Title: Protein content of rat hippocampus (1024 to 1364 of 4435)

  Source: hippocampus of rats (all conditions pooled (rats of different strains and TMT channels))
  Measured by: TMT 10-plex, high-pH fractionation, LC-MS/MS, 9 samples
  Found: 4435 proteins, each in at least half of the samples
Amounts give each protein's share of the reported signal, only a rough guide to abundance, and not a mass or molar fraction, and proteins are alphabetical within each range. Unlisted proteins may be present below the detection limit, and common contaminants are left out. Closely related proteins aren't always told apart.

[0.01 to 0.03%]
  A0A096MJG7
  A1m Alpha-1-macroglobulin [Q63041]
  Abi1 Abl interactor 1 [Q9QZM5]
  Abr Active breakpoint cluster region-related protein [A0A0G2JTR4]
  Acaa2 3-ketoacyl-CoA thiolase, mitochondrial [P13437]
  Acadl Long-chain specific acyl-CoA dehydrogenase, mitochondrial [P15650]
  Acadvl Very long-chain specific acyl-CoA dehydrogenase, mitochondrial [P45953]
  Acap2 Arf-GAP with coiled-coil, ANK repeat and PH domain-containing protein 2 [Q5FVC7]
  Acat2 Acetyl-CoA acetyltransferase, cytosolic [Q5XI22]
  Acbd6 Acyl-CoA-binding domain-containing protein 6 [Q5RJK8]
  Acss2 Propionate--CoA ligase [G3V9U0]
  Adss Adenylosuccinate synthetase isozyme 2 [D4AEP0]
  Agap3 ArfGAP with GTPase domain, ankyrin repeat and PH domain 3 [A0A0G2JZ83]
  Agpat3 1-acylglycerol-3-phosphate O-acyltransferase 3 [G3V648]
  Ak5 Adenylate kinase isoenzyme 5 [M0R7U1]
  Alcam CD166 antigen [O35112]
  Aldh9a1 4-trimethylaminobutyraldehyde dehydrogenase [Q9JLJ3]
  Anlnl1 Anillin [M0R9N8]
  Anxa4 Annexin A4 [P55260]
  Ap3m2 AP-3 complex subunit mu-2 [P53678]
  Apex1 DNA repair nuclease/redox regulator APEX1 [P43138]
  Api5 Apoptosis inhibitor 5 [B1WC49]
  Aprt Adenine phosphoribosyltransferase [P36972]
  Arfgef1 Brefeldin A-inhibited guanine nucleotide-exchange protein 1 [D4A631]
  Arfip2 Arfaptin-2 [Q6AY65]
  Arhgap1 Rho GTPase activating protein 1 [D4A6C5]
  Arhgap44 Rho GTPase-activating protein 44 [F1LQX4]
  Arhgef7 Rho guanine nucleotide exchange factor 7 [O55043]
  Arhgef9 Rho guanine nucleotide exchange factor 9 [Q9QX73]
  Arrb1 Beta-arrestin-1 [P29066]
  Aspa Aspartoacylase [Q9R1T5]
  Atp1b3 Sodium/potassium-transporting ATPase subunit beta-3 [Q63377]
  Atp6ap1 V-type proton ATPase subunit S1 [O54715]
  Atxn10 Ataxin-10 [Q9ER24]
  Avl9 AVL9 cell migration associated [D3ZVU6]
  Begain Brain-enriched guanylate kinase-associated protein [O88881]
  Blmh Bleomycin hydrolase [P70645]
  Blvra Biliverdin reductase A [P46844]
  Braf non-specific serine/threonine protein kinase [F1M9C3]
  Bsg Basigin [P26453]
  C1qbp Complement component 1 Q subcomponent-binding protein, mitochondrial [O35796]
  Ca1 Carbonic anhydrase 1 [B0BNN3]
  Cadm4 Cell adhesion molecule 4 [Q1WIM1]
  Camk4 Calcium/calmodulin-dependent protein kinase type IV [P13234]
  Camkk2 calcium/calmodulin-dependent protein kinase [F1LPT4]
  Camsap2 Calmodulin-regulated spectrin-associated protein 2 [D4AEC2]
  Capza2 F-actin-capping protein subunit alpha-2 [Q3T1K5]
  Ccar2 Cell cycle and apoptosis regulator 2 [F1LM55]
  Cd9 CD9 antigen [P40241]
  Cdkn1b Cyclin-dependent kinase inhibitor 1B [O08769]
  Celf2 CUGBP Elav-like family member 2 [Q792H5]
  Cenpv Centromere protein V [D4A9A3]
  Cfl2 Cofilin 2 [M0RC65]
  Chchd3 Coiled-coil-helix-coiled-coil-helix domain containing 3 [D3ZUX5]
  Chl1 Neural cell adhesion molecule L1-like protein [M0RC17]
  Chmp1a Charged multivesicular body protein 1A [D4AE79]
  Chmp3 Charged multivesicular body protein 3 [Q8CGS4]
  Chmp4b Charged multivesicular body protein 4B [M0RCH6]
  Clasp1 Cytoplasmic linker associated protein 1 [A0A0G2JTD7]
  Clic4 Chloride intracellular channel protein 4 [Q9Z0W7]
  Cmpk2 UMP-CMP kinase 2, mitochondrial [D3ZC63]
  Cnn3 Calponin-3 [P37397]
  Coasy Bifunctional coenzyme A synthase [Q5XIA5]
  Copa Coatomer subunit alpha [G3V6T1]
  Cops6 COP9 signalosome complex subunit 6 [D3ZI16]
  Coro2b Coronin [F1LMV9]
  Cox7b Cytochrome c oxidase subunit 7B, mitochondrial [P80431]
  Cpe Carboxypeptidase E [P15087]
  Crk Adapter molecule crk [Q63768]
  Cryl1 Lambda-crystallin homolog [Q811X6]
  Csnk2a1 Casein kinase II subunit alpha [P19139]
  Csnk2a2 Casein kinase II subunit alpha [B4F7A9]
  Ctnna2 Catenin alpha-2 [A0A0G2JY03]
  Ctnnd1 Catenin delta 1 [D3ZZZ9]
  Ctsb Cathepsin B [P00787]
  Cul5 Cullin-5 [Q9JJ31]
  Cyfip1 Cytoplasmic FMR1-interacting protein [D4A8H8]
  Cyld Ubiquitin carboxyl-terminal hydrolase CYLD [Q66H62]
  Daam1 Dishevelled associated activator of morphogenesis 1 [D4ABM3]
  Dbnl Drebrin-like protein [Q9JHL4]
  Dctn3 Dynactin 3-like 1 [D4A1B8]
  Denr Density-regulated protein [D3ZU54]
  Dhx9 RNA helicase [D4A9D6]
  Dlg1 Disks large homolog 1 [Q62696]
  Dlgap4 Disks large-associated protein 4 [P97839]
  Dpp10 Inactive dipeptidyl peptidase 10 [Q6Q629]
  Dync1li2 Cytoplasmic dynein 1 light intermediate chain 2 [Q62698]
  Eci1 Enoyl-CoA delta isomerase 1, mitochondrial [P23965]
  Eef1b2 Elongation factor 1-beta [A6IPG1]
  Eif3d Eukaryotic translation initiation factor 3 subunit D [Q6AYK8]
  Eif3h Eukaryotic translation initiation factor 3 subunit H [Q6P9U8]
  Eif3i Eukaryotic translation initiation factor 3 subunit I [B0BNA7]
  Eif4a1 RNA helicase [Q6P3V8]
  Eif4g3 Eukaryotic translation initiation factor 4 gamma, 3 [A0A0G2JY73]
  Elavl1 ELAV-like protein 1 [B5DF91]
  Elp1 Elongator complex protein 1 [Q8VHU4]
  Enah Protein enabled homolog [Q5XHX3]
  Enoph1 Enolase-phosphatase E1 [Q5PPH0]
  Enpp6 Glycerophosphocholine cholinephosphodiesterase ENPP6 [B0BND0]
  Erlin2 Erlin-2 [B5DEH2]
  Erp29 Endoplasmic reticulum resident protein 29 [P52555]
  Etfb Electron transfer flavoprotein subunit beta [Q68FU3]
  Exoc4 Exocyst complex component 4 [Q62824]
  Exoc7 Exocyst complex component 7 [O54922]
  Fam13c Family with sequence similarity 13, member C [F1LUC1]
  Farsb Phenylalanine--tRNA ligase beta subunit [Q68FT7]
  Fdxr NADPH:adrenodoxin oxidoreductase, mitochondrial [P56522]
  Fermt2 Fermitin family homolog 2 (Drosophila) [Q5XI19]
  Fgg Fibrinogen gamma chain [P02680]
  Fnbp1 Formin-binding protein 1 [Q8R511]
  Fubp1 Far upstream element-binding protein 1 [Q32PX7]
  Fus Fus RNA binding protein [Q5PQK2]
  Gabbr1 Gamma-aminobutyric acid type B receptor subunit 1 [Q9Z0U4]
  Gcsh Glycine cleavage system H protein, mitochondrial [Q5I0P2]
  Gdap1l1 Ganglioside-induced differentiation-associated protein 1-like 1 [B4F774]
  Glg1 Golgi apparatus protein 1 [Q62638]
  Gmfb Glia maturation factor beta [Q63228]
  Gna11 Guanine nucleotide-binding protein subunit alpha-11 [Q9JID2]
  Gpm6b Neuronal membrane glycoprotein M6-b [Q9JJK1]
  Gpt Alanine aminotransferase 1 [P25409]
  Grin2b Glutamate receptor ionotropic, NMDA 2B [Q00960]
  Grk2 Beta-adrenergic receptor kinase 1 [P26817]
  Grm2 Metabotropic glutamate receptor 2 [P31421]
  Grm3 Metabotropic glutamate receptor 3 [P31422]
  Gss Glutathione synthetase [P46413]
  Gtpbp1 GTP-binding protein 1 [D2XV59]
  Guk1 Guanylate kinase [E9PTV0]
  H1-0 Histone H1.0 [P43278]
  Hars1 Histidine--tRNA ligase, cytoplasmic [Q4QQV4]
  Hdac6 Protein deacetylase HDAC6 [A0A0G2QC41]
  Hdlbp Vigilin [Q9Z1A6]
  Hepacam Hepatic and glial cell adhesion molecule [D3ZEI4]
  Hnrnpa0 Heterogeneous nuclear ribonucleoprotein A0 [F1M3H8]
  Hnrnpc Heterogeneous nuclear ribonucleoprotein C [G3V9R8]
  Hnrnpul2 Heterogeneous nuclear ribonucleoprotein U-like 2 [D4ABT8]
  Hpx Hemopexin [P20059]
  Hsd17b12 Very-long-chain 3-oxoacyl-CoA reductase [Q6P7R8]
  Hspa2 Heat shock-related 70 kDa protein 2 [P14659]
  Hyou1 Hypoxia up-regulated protein 1 [Q63617]
  Iah1 Isoamyl acetate-hydrolyzing esterase 1 homolog [Q711G3]
  Impact Protein IMPACT [Q5GFD9]
  Inpp4a Inositol polyphosphate-4-phosphatase type I A [Q62784]
  Ipo5 Importin 5 [D4A781]
  Ipo7 Importin 7 [D4AE96]
  Iqgap2 IQ motif containing GTPase activating protein 2 [F1LW74]
  Itgb1 Integrin beta-1 [P49134]
  Jup Junction plakoglobin [Q6P0K8]
  Kars1 Lysine--tRNA ligase [Q5XIM7]
  Kbtbd11 Kelch repeat and BTB domain containing 11 [D4A5J1]
  Kcnj10 ATP-sensitive inward rectifier potassium channel 10 [P49655]
  Kif5b Kinesin-1 heavy chain [Q2PQA9]
  Kpna3 Importin subunit alpha [Q56R18]
  Ktn1 Kinectin 1 [D4A4Z9]
  Kyat3 Kynurenine--oxoglutarate transaminase 3 [Q58FK9]
  L1cam Neural cell adhesion molecule L1 [Q05695]
  Lamb2 Laminin subunit beta-2 [P15800]
  Lancl2 LanC-like protein 2 [Q68FQ9]
  Lcmt1 Leucine carboxyl methyltransferase 1 [Q6P4Z6]
  Lingo1 [G3V881]
  Llgl1 Lethal(2) giant larvae protein homolog 1 [Q8K4K5]
  Lnpk Endoplasmic reticulum junction formation protein lunapark [A0JN29]
  LOC683884 Acyl carrier protein [D3ZF13]
  Lrpap1 Alpha-2-macroglobulin receptor-associated protein [Q99068]
  Lrrc47 Leucine rich repeat containing 47 [F1LT49]
  Lta4h Leukotriene A-4 hydrolase [P30349]
  Lztfl1 Leucine zipper transcription factor-like protein 1 [Q562C6]
  Mapk10 Mitogen-activated protein kinase 10 [P49187]
  Mapre1 Microtubule-associated protein RP/EB family member 1 [Q66HR2]
  Mapre2 Microtubule-associated protein RP/EB family member 2 [Q3B8Q0]
  Marcks Myristoylated alanine-rich C-kinase substrate [P30009]
  Mark2 Serine/threonine-protein kinase MARK2 [O08679]
  Mat2a S-adenosylmethionine synthase isoform type-2 [P18298]
  Mgll Monoglyceride lipase [Q8R431]
  Mmut Methylmalonyl-CoA mutase, mitochondrial [D3ZKG1]
  Mpp3 MAGUK p55 subfamily member 3 [O88954]
  Mprip Myosin phosphatase Rho interacting protein [A0A0G2JUR5]
  Mtch2 Mitochondrial carrier 2 [A0A0G2K459]
  Mtcl3 MTCL family member 3 [D4A0A1]
  Mtpn Myotrophin [P62775]
  Mtx2 Metaxin 2 [Q5U1Z9]
  Myh14 Myosin heavy chain 14 [F1LNF0]
  Myl12b/Rlc-a/Myl9 Myosin regulatory light chain 12B [P18666]
  Myo1d Unconventional myosin-Id [Q63357]
  Myo6 Unconventional myosin-VI [D4A5I9]
  Nap1l4 Nucleosome assembly protein 1-like 4 [Q5U2Z3]
  Nars1 Asparagine--tRNA ligase, cytoplasmic [F1LPV0]
  Naxe NAD(P)H-hydrate epimerase [B0BNM1]
  Ncln BOS complex subunit NCLN [Q5XIA1]
  Ndufa12 NADH dehydrogenase [ubiquinone] 1 alpha subcomplex subunit 12 [F1LXA0]
  Ndufb6 [D3ZZ21]
  Ndufb8 NADH dehydrogenase [ubiquinone] 1 beta subcomplex subunit 8, mitochondrial [B2RYS8]
  Ndufs5 NADH dehydrogenase [ubiquinone] iron-sulfur protein 5 [B5DEL8]
  Nebl Nebulette [A0A0G2JWS2]
  Nedd4l HECT-type E3 ubiquitin transferase [F1LRN8]
  Nop56 Nucleolar protein 56 [Q4KLK7]
  Nos1 Nitric oxide synthase 1 [P29476]
  Nova2 NOVA alternative splicing regulator 2 [F1M4H5]
  Nptxr Neuronal pentraxin receptor [O35764]
  Nrxn3 Neurexin-3 [Q07310]
  Ntm Neurotrimin [Q62718]
  Nucks1 Nuclear ubiquitous casein and cyclin-dependent kinase substrate 1 [Q9EPJ0]
  Oga Protein O-GlcNAcase [Q8VIJ5]
  Ogt UDP-N-acetylglucosamine--peptide N-acetylglucosaminyltransferase 110 kDa subunit [P56558]
  Osbp Oxysterol-binding protein [D4A9D8]
  Osbpl1a Oxysterol-binding protein-related protein 1 [Q8K4M9]
  Pak1 Serine/threonine-protein kinase PAK 1 [P35465]
  Pak3 Serine/threonine-protein kinase PAK 3 [Q62829]
  Palm2 [A0A096MIZ1]
  Pals2 Protein associated with LIN7 2, MAGUK p55 family member [B5DFE0]
  Pbdc1 Polysaccharide biosynthesis domain containing 1 [G3V6C3]
  Pcca Propionyl-CoA carboxylase alpha chain, mitochondrial [P14882]
  Pccb Propionyl-CoA carboxylase beta chain, mitochondrial [P07633]
  Pde4d 3',5'-cyclic-AMP phosphodiesterase 4D [P14270]
  Pdia6 Protein disulfide-isomerase A6 [Q63081]
  Pdk2 [Pyruvate dehydrogenase (acetyl-transferring)] kinase isozyme 2, mitochondrial [Q64536]
  Pepd Xaa-Pro dipeptidase [Q5I0D7]
  Pex5l PEX5-related protein [Q925N3]
  Pfas Phosphoribosylformylglycinamidine synthase [D4AB17]
  Phactr1 Phosphatase and actin regulator 1 [P62024]
  Phf24 PHD finger protein 24 [D3ZB78]
  Phkb Phosphorylase b kinase regulatory subunit [A0A0G2K9C8]
  Pip4k2b Phosphatidylinositol 5-phosphate 4-kinase type-2 beta [O88377]
  Plch2 Phosphoinositide phospholipase C [D4AAX6]
  Plxnb1 Plexin-B1 [D3ZDX5]
  Pnp Purine nucleoside phosphorylase [P85973]
  Ppm1e Protein phosphatase 1E [Q80Z30]
  Ppm1h Protein phosphatase 1H [Q5M821]
  Ppp1cb Serine/threonine-protein phosphatase PP1-beta catalytic subunit [P62142]
  Ppp2r2a Serine/threonine-protein phosphatase 2A 55 kDa regulatory subunit B alpha isoform [P36876]
  Ppp2r5d Serine/threonine-protein phosphatase 2A 56 kDa regulatory subunit [F1MAA3]
  Prickle2 [F1M0J7]
  Prkaca cAMP-dependent protein kinase catalytic subunit alpha [P27791]
  Prmt5 Protein arginine N-methyltransferase 5 [D4A0E8]
  Prxl2b Prostamide/prostaglandin F synthase [D3ZVR7]
  Psma1 Proteasome subunit alpha type-1 [P18420]
  Psma3 Proteasome subunit alpha type-3 [P18422]
  Psmb1 Proteasome subunit beta type-1 [P18421]
  Psmd6 26S proteasome non-ATPase regulatory subunit 6 [Q6PCT9]
  Ptprd [M0RB22]
  Ptprs Receptor-type tyrosine-protein phosphatase S [Q64605]
  Qki KH domain-containing RNA-binding protein QKI [Q91XU1]
  Rab12 Ras-related protein Rab-12 [P35284]
  Rab18 Ras-related protein Rab-18 [Q5EB77]
  Rab35 Ras-related protein Rab-35 [Q5U316]
  Rab5b small monomeric GTPase [A1L1J8]
  Rab7a Ras-related protein Rab-7a [P09527]
  Rab8b Ras-related protein Rab-8B [P70550]
  Rabep1 Rab GTPase-binding effector protein 1 [O35550]
  Rabgap1 RAB GTPase activating protein 1 [D3ZX42]
  Rala Ras-related protein Ral-A [P63322]
  Rap2b Ras-related protein Rap-2b [P61227]
  Rapgef4 Rap guanine nucleotide exchange factor 4 [Q9Z1C7]
  Rasgrf1 Ras-specific guanine nucleotide-releasing factor 1 [P28818]
  Rcn2 Reticulocalbin-2 [Q62703]
  Reep2 Receptor expression-enhancing protein [A0A0G2K1L5]
  Relch RAB11-binding protein RELCH [D3ZJ01]
  Retsat All-trans-retinol 13,14-reductase [Q8VHE9]
  Rhog Rho-related GTP-binding protein RhoG [Q32PX6]
  Ric8b Chaperone Ric-8B [Q80ZG0]
  Rnf214 Ring finger protein 214 [D4A3V4]
  Rpl12 Large ribosomal subunit protein uL11 [P23358]
  Rpl14 Large ribosomal subunit protein eL14 [Q63507]
  Rpl15 Large ribosomal subunit protein eL15 [P61314]
  Rpl30 Large ribosomal subunit protein eL30 [P62890]
  Rpl7 Large ribosomal subunit protein uL30 [P05426]
  Rpl7a Large ribosomal subunit protein eL8 [P62425]
  Rpl8 Large ribosomal subunit protein uL2 [P62919]
  Rps28 Small ribosomal subunit protein eS28 [P62859]
  Rps3a Small ribosomal subunit protein eS1 [P49242]
  Rps6 Small ribosomal subunit protein eS6 [P62755]
  Rps9 Small ribosomal subunit protein uS4 [P29314]
  Rras2 RAS related 2 [Q5BJU0]
  Rrbp1 Ribosome-binding protein 1 [F1M853]
  Sacm1l Phosphatidylinositol-3-phosphatase SAC1 [Q9ES21]
  Sae1 SUMO-activating enzyme subunit 1 [Q6AXQ0]
  Sccpdh Saccharopine dehydrogenase-like oxidoreductase [Q6AY30]
  Sco1 [G3V985]
  Scrn1 Secernin-1 [Q6AY84]
  Sec22b Vesicle-trafficking protein SEC22b [Q4KM74]
  Sec62 Translocation protein SEC62 [Q7TP42]
  Septin11 Septin-11 [B3GNI6]
  Serbp1 SERPINE1 mRNA-binding protein 1 [Q6AXS5]
  Sgta Small glutamine-rich tetratricopeptide repeat-containing protein alpha [O70593]
  Sh3bgrl SH3 domain-binding glutamic acid-rich-like protein [B5DFD8]
  Sh3gl3 Endophilin-A3 [O35180]
  Shank3 SH3 and multiple ankyrin repeat domains protein 3 [Q9JLU4]
  Shisa6 Shisa family member 6 [D4A4M0]
  Shmt2 Serine hydroxymethyltransferase [Q5U3Z7]
  Shroom2 Protein Shroom2 [Q7TP36]
  Sipa1l1 Signal-induced proliferation-associated 1-like protein 1 [O35412]
  Sirt5 NAD-dependent protein deacylase sirtuin-5, mitochondrial [Q68FX9]
  Slc15a2 Solute carrier family 15 member 2 [Q63424]
  Slc24a2 Sodium/potassium/calcium exchanger 2 [O54701]
  Slc25a25 Mitochondrial adenyl nucleotide antiporter SLC25A25 [Q8K3P6]
  Slc6a17 Sodium-dependent neutral amino acid transporter SLC6A17 [P31662]
  Smpdl3b Acid sphingomyelinase-like phosphodiesterase [Q4V7D9]
  Snph Syntaphilin [B5DF41]
  Snrnp200 U5 small nuclear ribonucleoprotein 200 kDa helicase [F1LNJ2]
  Snx2 Sorting nexin-2 [B2RYP4]
  Snx4 Sorting nexin 4 [E9PU13]
  Sort1 Sortilin [O54861]
  Srgap2 SLIT-ROBO Rho GTPase-activating protein 2 [D4A208]
  Srsf2 Serine/arginine-rich splicing factor 2 [Q6PDU1]
  Ssb Lupus La protein homolog [P38656]
  Stk24 Serine/threonine-protein kinase 24 [B0LT89]
  Stoml2 Stomatin-like protein 2, mitochondrial [Q4FZT0]
  Strn3 Striatin-3 [P58405]
  Stt3a Dolichyl-diphosphooligosaccharide--protein glycosyltransferase subunit STT3A [B4F7C9]
  Stub1 E3 ubiquitin-protein ligase CHIP [A6HD62]
  Stx1a Syntaxin-1A [P32851]
  Stxbp5 Syntaxin-binding protein 5 [Q9WU70]
  Syt12 Synaptotagmin-12 [P97610]
  Taok1 Serine/threonine-protein kinase TAO1 [O88664]
  Tardbp [I6L9G6]
  Tars2 Threonine--tRNA ligase, mitochondrial [Q68FW7]
  Timm50 Mitochondrial import inner membrane translocase subunit TIM50 [D3ZJX5]
  Tmem11 Transmembrane protein 11, mitochondrial [B0BN86]
  Tmem35a Novel acetylcholine receptor chaperone [Q6JAM9]
  Tmt1a Thiol methyltransferase 1A [Q3KRE2]
  Tnks1bp1 Tankyrase 1 binding protein 1 [D3ZF26]
  Tom1l2 Target of myb1 like 2 membrane trafficking protein [A0A0G2K9L2]
  Tomm34 Mitochondrial import receptor subunit TOM34 [Q3KRD5]
  Tpd52 Tumor protein D52 [A0A0G2K865]
  Trap1 Heat shock protein 75 kDa, mitochondrial [Q5XHZ0]
  Trim28 Transcription intermediary factor 1-beta [O08629]
  Trim46 Tripartite motif-containing protein 46 [A0A0G2JXN2]
  Twf2 Twinfilin actin-binding protein 2 [B0BMY7]
  Uba2 SUMO-activating enzyme subunit 2 [F1LS72]
  Uba3 NEDD8-activating enzyme E1 catalytic subunit [Q99MI7]
  Ube2m [D3ZNQ6]
  Uchl3 Ubiquitin carboxyl-terminal hydrolase isozyme L3 [Q91Y78]
  Uqcrh Cytochrome b-c1 complex subunit 6, mitochondrial [Q5M9I5]
  Vars1 Valine--tRNA ligase [Q04462]
  Vbp1 [M0R919]
  Vcpip1 Deubiquitinating protein VCPIP1 [Q8CF97]
  Vps13c Vacuolar protein sorting 13 homolog C [D4A4K4]
  Vps53 Vacuolar protein sorting-associated protein 53 homolog [B4F763]
  Wars1 Tryptophan--tRNA ligase, cytoplasmic [Q6P7B0]
  Wdfy3 WD repeat and FYVE domain-containing protein 3 [A0A0G2K9M4]
  Xpo1 Exportin-1 [Q80U96]
  Ythdc1 YTH domain-containing protein 1 [Q9QY02]